**C-8 sterol isomerase, putative (Tc00.1047053510329.90) in Trypanosoma cruzi**

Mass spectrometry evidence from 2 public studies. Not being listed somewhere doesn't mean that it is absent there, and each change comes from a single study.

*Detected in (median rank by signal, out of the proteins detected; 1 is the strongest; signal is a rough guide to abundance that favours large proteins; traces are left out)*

- amastigotes | no. 940 of 4700 (1 study)
- epimastigotes | no. 1800 of 7500 (1 study)
- trypomastigotes | no. 1500 of 3400 (1 study)

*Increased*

- amastigotes vs epimastigotes — Trypanosoma cruzi Sylvio X10 amastigotes purified from infected H9-C2 cardiomyocyte cultures vs Trypanosoma cruzi Sylvio X10 epimastigotes from axenic culture — 6.2x (n=4)
- cell-derived trypomastigotes vs epimastigotes — Trypanosoma cruzi Sylvio X10 cell culture-derived trypomastigotes from infected H9-C2 cardiomyocyte cultures vs Trypanosoma cruzi Sylvio X10 epimastigotes from axenic culture — 5.9x (n=4)